**Rattus norvegicus Eif3f (Eukaryotic translation initiation factor 3 subunit F) [D4AC36]**

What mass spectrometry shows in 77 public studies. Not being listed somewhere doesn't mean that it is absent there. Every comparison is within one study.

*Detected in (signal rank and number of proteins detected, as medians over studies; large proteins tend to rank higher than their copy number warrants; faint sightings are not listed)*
RCS cells — #220 of 3400 (1 study)
prostate — #370 of 3900 (1 study)
primitive heart tube — #510 of 7100 (1 study)
heart primordium — #540 of 7200 (1 study)
spermatids — #510 of 4200 (1 study)
NR8383 cells — #680 of 6000 (1 study)
astrocytes — #420 of 2200 (2 studies, 410 to 440)
spermatocytes — #660 of 4300 (1 study)
PC12 cells — #620 of 3700 (2 studies, 330 to 900)
thymus — #620 of 3800 (1 study)
submandibular gland — #710 of 4700 (1 study)
Sertoli cells — #760 of 4400 (1 study)
INS-1E cells — #980 of 6300 (2 studies, 760 to 1200)
cardiac fibroblasts — #660 of 2800 (1 study)
testis — #840 of 4400 (2 studies, 740 to 940)
R28 cells — #840 of 4200 (1 study)
bone marrow mesenchymal stromal cells — #1100 of 7300 (1 study)
INS-1 cells — #990 of 5000 (1 study)
ovary — #760 of 2400 (1 study)
oligodendrocyte precursor cells — #910 of 3400 (1 study)
cortical neurons — #910 of 3300 (2 studies, 700 to 1100)
lung — #1400 of 7600 (2 studies, 1300 to 1600)
C6 cells — #460 of 770 (1 study)
cultured neuronal cells — #1400 of 6300 (1 study)
kidney — #1300 of 6200 (4 studies, 1200 to 1500)
cardiomyocyte-neuron co-culture — #860 of 2500 (1 study)
atrial cardiomyocytes — #1200 of 4400 (1 study)
liver — #1100 of 3600 (8 studies, middle half 1000 to 1200)
medial prefrontal cortex — #1400 of 4500 (1 study)
medial amygdala — #1400 of 4500 (1 study)
trigeminal ganglion — #1500 of 4800 (1 study)
glomerulus — #1700 of 6200 (1 study)
heart — #1400 of 4400 (7 studies, 1100 to 2200)
brain — #1300 of 3600 (4 studies, 980 to 1600)
cardiomyocytes — #1400 of 4200 (2 studies, 710 to 2100)
primary hepatocytes — #1000 of 2200 (1 study)
neurointermediate lobe of pituitary — #2000 of 7400 (2 studies, 1700 to 2300)
right atrium — #1800 of 5700 (1 study)
left ventricle — #1700 of 5400 (1 study)
biotube graft — #950 of 1600 (1 study)
kidney tubules — #1800 of 5900 (1 study)
colon — #1000 of 1800 (1 study)
blood — #900 of 1400 (1 study)
skeletal muscle — #1400 of 3400 (1 study)
right ventricle — #1800 of 5300 (1 study)
left atrium — #1800 of 5600 (1 study)
heart left ventricle — #1400 of 3300 (4 studies, 1300 to 2300)
hippocampus — #1900 of 4800 (7 studies, 1500 to 2500)
visual cortex — #1200 of 1900 (1 study)
cochlea — #1300 of 2000 (1 study)
cerebellum molecular layer — #2200 of 5100 (1 study)
neocortex — #2000 of 3300 (1 study)
spinal cord — #2800 of 6700 (2 studies, 2700 to 3000)
cerebellar white matter — #2500 of 4900 (1 study)
frontal cortex — #2800 of 5800 (2 studies, 2500 to 3200)
cerebral cortex — #2400 of 3900 (1 study)
nucleus accumbens — #3000 of 5900 (2 studies, 2100 to 3800)

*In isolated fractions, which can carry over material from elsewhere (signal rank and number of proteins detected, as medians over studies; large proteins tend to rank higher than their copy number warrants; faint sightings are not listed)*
INS-1E cells, membranes — #570 of 9300 (1 study)
INS-1E cells, nucleus — #980 of 9300 (1 study)
INS-1E cells, cytoplasm — #840 of 6800 (1 study)
liver, microsomes — #1500 of 5400 (1 study)

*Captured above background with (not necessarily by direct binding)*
AKAP2 immunoprecipitation vs control IgG, in anti-AKAP2 immunoprecipitations from primary rat cardiac fibroblasts: 2.5-fold (n=3)
biotinylated (+H2O2) vs non-activated (-H2O2) Cavβ2b-APEX2 pull-down, in streptavidin pull-downs from adult rat cardiomyocytes expressing Cavβ2b-V5-APEX2, treated with biotin-phenol: quantified only in with H2O2 (n=3)

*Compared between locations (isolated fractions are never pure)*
testis vs kidney, in Rattus norvegicus: 1.6-fold higher (n=4)